== Exocyst complex component 5 (EXOC5) in Gallus gallus ==

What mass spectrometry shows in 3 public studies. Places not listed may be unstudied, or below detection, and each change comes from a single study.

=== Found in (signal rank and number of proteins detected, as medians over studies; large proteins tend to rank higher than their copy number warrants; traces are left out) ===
* brain; #3100 of 6300 (1 study)
* chondrogenic micromass culture; #3200 of 5900 (1 study)
* DT40 cells; #3500 of 6100 (1 study)